Title: CXCL5, C-X-C motif chemokine 5, Homo sapiens

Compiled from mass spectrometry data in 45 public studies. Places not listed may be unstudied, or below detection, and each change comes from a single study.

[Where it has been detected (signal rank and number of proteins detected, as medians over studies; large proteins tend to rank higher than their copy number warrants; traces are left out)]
SU.86.86 cells | rank 700 of 7900 (1 study)
Calu-3 cells | rank 1400 of 7400 (2 studies, 620 to 2300)
saliva | rank 540 of 900 (1 study)
Calu-3 cells (Homo sapiens with Severe acute respiratory syndrome coronavirus 2) | rank 1800 of 7400 (3 studies, 1100 to 4000)
drain fluid | rank 790 of 1200 (1 study)
mesenchymal stem cells | rank 2000 of 6300 (1 study)
A549 cells (Homo sapiens with Severe acute respiratory syndrome coronavirus 2) | rank 2000 of 6000 (2 studies, 1300 to 2800)
DLD-1 cells | rank 2500 of 6600 (3 studies, 2000 to 6500)
Caco-2 cells | rank 2700 of 7400 (1 study)
Caco-2 cells (Homo sapiens with Severe acute respiratory syndrome coronavirus 2) | rank 2800 of 7400 (1 study)
pancreatic ductal adenocarcinoma xenograft (Homo sapiens with Mus musculus) | rank 1800 of 2800 (1 study)
uterine fluid | rank 1700 of 2400 (1 study)
colon | rank 2600 of 4800 (1 study)
pancreatic cancer cell lines | rank 2200 of 3500 (1 study)
A549-ACE2 cells (Homo sapiens with Severe acute respiratory syndrome coronavirus 2) | rank 2700 of 4800 (1 study)
A549-ACE2 cells | rank 2800 of 4300 (1 study)
granulosa cells | rank 3300 of 5700 (1 study)
DKFZ-BT66 cells | rank 3500 of 5700 (1 study)
A549-ACE2 cells (Homo sapiens with Severe acute respiratory syndrome-related coronavirus) | rank 3600 of 5700 (1 study)
DKFZ-BT40 cells | rank 3700 of 5600 (1 study)
luminal progenitor cells | rank 3900 of 5800 (1 study)

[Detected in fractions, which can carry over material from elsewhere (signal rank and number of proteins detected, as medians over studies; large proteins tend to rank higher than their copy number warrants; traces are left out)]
HS-5 cells, culture medium | rank 76 of 1900 (1 study)
Huh7 cells, culture medium | rank 150 of 1400 (1 study)
amniotic mesenchymal stem cells, culture medium | rank 140 of 970 (1 study)
MIA PaCa-2 cells, culture medium | rank 260 of 2600 (2 studies, 210 to 310)
mesenchymal stem cells, culture medium | rank 280 of 950 (1 study)
colorectal cancer organoids, culture medium | rank 630 of 3700 (1 study)
pancreatic cancer cell lines, culture medium | rank 1100 of 4100 (1 study)

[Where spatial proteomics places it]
endoplasmic reticulum (UniProt gives secreted) | A549 cells

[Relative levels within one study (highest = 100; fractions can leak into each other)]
thyroid cancer cells 100, stomach cancer cell lines 32, pleura cancer cell lines 24, esophagus cancer cell lines 14, down to bone cancer cell lines 14
BT-549 cells 100, HCC1569 cells 8, HCC1187 cells 7, HCC70 cells 6, down to SK-BR-3 cells 5
BT-549 cells 100, HCC1937 cells 16, SUM185PE cells 16, MDA-MB-231 cells 16, down to HCC2157 cells 10
SU.86.86 cells 100

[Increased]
influenza A virus infection (18 h) vs mock — human A549 cells — 2.3× (n=3)
nsp15 H235A EndoU mutant vs wild-type SARS-CoV-2 (72 h) — human stem cell-derived lung alveolar type II epithelial cells — 5.1× (n=3)
nsp15 K290A EndoU mutant vs wild-type SARS-CoV-2 (72 h) — human stem cell-derived lung alveolar type II epithelial cells — 6.1× (n=3)
wild-type anastellin (30 µM, 24 h) vs untreated — conditioned basal media from primary human coronary artery smooth muscle cells — 4.1× (n=3)
L37AY40A mutant anastellin (30 µM, 24 h) vs untreated — conditioned basal media from primary human coronary artery smooth muscle cells — 5.1× (n=3)
HSV-1 infection 36 h vs 0 h — human gingival fibroblasts cultured in vitro — quantified only in 36 h (n=3)
HSV-1 infection 48 h vs 0 h — human gingival fibroblasts cultured in vitro — quantified only in 48 h (n=3)
HSV-1 infection 72 h vs 0 h — human gingival fibroblasts cultured in vitro — quantified only in 72 h (n=3)
LPS and flagellin (3 h) vs untreated — preterm infant-derived intestinal epithelial organoid monolayers — 4.2× (n=30)
LPS (24 h) vs unstimulated — human iPSC-derived macrophages (KOLF2 line) differentiated in culture — 19× (n=3)
erdafitinib-resistant vs parental — human JMSU1 bladder cancer cells — quantified only in resistant (n=3)
IL-1β priming vs unprimed — conditioned medium of placenta-derived mesenchymal stromal cells from human donors — 9.6× (n=3)

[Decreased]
tubercidin vs DMSO, SARS-CoV infected — human A549-ACE2 cells — 2.7× (n=4)
tubercidin vs DMSO, SARS-CoV-2 infected — human A549-ACE2 cells — 2.5× (n=4)
SARS-CoV-2 infection (24 h) vs mock — human Calu-3 cells — 3.2× (n=3)
ancestral SARS-CoV-2 (3 days) vs UV-inactivated ancestral virus — human Calu-3 lung adenocarcinoma cells — 1.3× (n=3)
alpha variant SARS-CoV-2 (3 days) vs not infected — human Calu-3 lung adenocarcinoma cells — 1.3× (n=3)
5 uM alpha-amanitin (24 h) vs DMSO control — secretome (conditioned medium) of human Huh-7 cells — 2.3× (n=2)
10 mM FAC with copper vs 10 mM FAC alone — human Huh7 hepatoma cells — 3.4× (n=4)
TGF-β1 vs untreated — conditioned medium of human LX-2 hepatic stellate cell line — 2.3× (n=4)
day 2 vs day 0 of adipogenic induction, no inhibitor — human mesenchymal stem cells during induced adipogenic differentiation — 3.7× (n=3)
IFN-γ (48 h) vs no IFN-γ, both with PTP4A1 siRNA — human NCI-H1944 lung adenocarcinoma cells — 1.3× (n=3)

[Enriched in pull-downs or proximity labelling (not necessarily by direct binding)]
HA-SARS-CoV-2 ORF8 pull-down vs control pull-down — anti-HA pull-downs from human A549 cells expressing HA-tagged viral proteins — quantified only in SARS2 ORF8 (n=4)

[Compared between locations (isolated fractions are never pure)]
amniotic mesenchymal stem cell medium vs amniotic epithelial cell medium — Homo sapiens culture medium — quantified only in hAMSC medium (n=3)